Title: Fatty aldehyde dehydrogenase HFD1 (HFD1), Saccharomyces cerevisiae

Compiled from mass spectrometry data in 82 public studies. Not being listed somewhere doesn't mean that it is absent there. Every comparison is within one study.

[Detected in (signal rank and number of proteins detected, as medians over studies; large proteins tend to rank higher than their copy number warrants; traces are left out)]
- meiotic cells: no. 360 of 2600 (1 study)
- colonies: no. 750 of 2500 (1 study)
- cultured cells: no. 1000 of 3300 (67 studies, middle half 710 to 1400)

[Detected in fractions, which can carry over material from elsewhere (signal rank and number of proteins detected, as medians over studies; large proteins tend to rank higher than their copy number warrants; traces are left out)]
- cultured cells, ER membranes, Rtn1 immunoisolation: no. 150 of 1600 (1 study)
- cultured cells, vacuolar membrane: no. 220 of 2600 (1 study)
- cultured cells, vacuoles: no. 210 of 1200 (3 studies, 210 to 260)
- cultured cells, mitochondria: no. 340 of 2800 (5 studies, 180 to 430)
- cultured cells, ER membranes, Elo3 immunoisolation: no. 380 of 2100 (1 study)
- cultured cells, carbonate-washed membranes: no. 510 of 2900 (1 study)
- cultured cells, insoluble fraction: no. 690 of 3000 (2 studies, 580 to 800)
- cultured cells, 6,000 g pellet: no. 830 of 4000 (1 study)
- cultured cells, 3,000 g pellet: no. 910 of 3900 (1 study)
- cultured cells, 1,000 g pellet: no. 980 of 3900 (1 study)

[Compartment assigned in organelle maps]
- endoplasmic reticulum (UniProt gives lipid droplet and mitochondrion): yeast cells

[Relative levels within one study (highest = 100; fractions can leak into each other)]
- fractions of cultured cells: ER membranes, Rtn1 immunoisolation 100, carbonate-washed membranes 18, crude membranes 8, whole 4
- fractions of cultured cells: 3,000 g pellet 100, 6,000 g pellet 95, 1,000 g pellet 89, 12,000 g pellet 41, down to 24,000 g pellet 13

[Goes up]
- wild-type Saccharomyces cerevisiae cells grown in SCD medium; tunicamycin (4 h) vs untreated: 3.1x (n=4)
- wild-type Saccharomyces cerevisiae cells grown in SCD medium; rpn4 deletion vs wild type, both untreated: 1.5x (n=4)
- wild-type Saccharomyces cerevisiae cells grown in SCD medium; tunicamycin (4 h) vs untreated, in rpn4 deletion cells: 1.8x (n=4)
- Saccharomyces cerevisiae cells in culture, treated with bortezomib; heat stress 37 °C for 30 min vs 25 °C, both with bortezomib: 1.7x (n=3)
- Saccharomyces cerevisiae BY4741 cells; 2 h glycerol at 37°C vs glucose, wild type: 3.6x (n=4)
- whole-cell homogenate of Saccharomyces cerevisiae (strain SSY122) cells grown in SCD medium; 8 mM DTT (2 h) vs untreated: 1.6x (n=3)
- whole-cell homogenate of Saccharomyces cerevisiae (strain SSY122) cells grown in SCD medium; 2 ug/ml tunicamycin (3 h) vs untreated: 2.6x (n=3)
- Saccharomyces cerevisiae cells; ethanol vs glucose as carbon source, wild type: 5x (n=4)
- whole cells of Saccharomyces cerevisiae strain BY4741; oleate vs glucose as carbon source: 1.9x (n=4)
- haploid Saccharomyces cerevisiae cells grown in SCD medium; glucose starvation in SC medium for 20 h vs exponential growth in glucose medium: 1.6x (n=4)

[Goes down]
- Saccharomyces cerevisiae cells; 42 °C for 60 min vs 25 °C, wild type: 7.4x (n=3)
- Saccharomyces cerevisiae anchor-away strain cells; Hsf1 depletion with Msn2/Msn4 deletion vs control strain, at 37 °C for 30 min: 1.6x (n=3)
- Saccharomyces cerevisiae cells; 2 h recovery vs YPE growth, wild type: 1.6x (n=3)
- Saccharomyces cerevisiae W303-derived yeast cells; atg13 pho81 double deletion vs wild type, both under phosphate starvation: 1.5x (n=3)
- haploid Saccharomyces cerevisiae cells grown in SCD medium; antimycin A vs no antimycin A, 20 h glucose starvation: 1.7x (n=4)

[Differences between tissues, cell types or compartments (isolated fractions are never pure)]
- high-speed sedimentation fractions of cross-linked lysate of Saccharomyces cerevisiae cells expressing Myc-tagged Tpk3; pellet vs supernatant fraction, unstressed: 3.3x higher (n=3)
- Saccharomyces cerevisiae cells expressing Elo3 bait grown in SCD complete medium; Elo3-isolated ER membranes vs whole cell lysate: 8.3x higher (n=3)
- Saccharomyces cerevisiae cells expressing Rtn1 bait grown in SCD complete medium; Rtn1-isolated ER membranes vs whole cell lysate: 6.9x higher (n=3)